Title: MRPS31 Small ribosomal subunit protein mS31 in Bos taurus

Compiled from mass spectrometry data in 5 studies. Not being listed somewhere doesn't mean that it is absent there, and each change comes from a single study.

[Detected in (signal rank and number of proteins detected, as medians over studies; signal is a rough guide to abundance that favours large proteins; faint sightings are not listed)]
- myoblasts  no. 1300 of 4800 (1 study)
- testis  no. 1600 of 4400 (1 study)
- blastocyst  no. 1300 of 2000 (1 study)
- kidney  no. 3400 of 5200 (1 study)

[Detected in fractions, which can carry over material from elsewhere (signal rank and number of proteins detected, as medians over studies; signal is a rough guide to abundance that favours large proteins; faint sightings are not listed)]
- heart, mitochondria  no. 1000 of 3500 (1 study)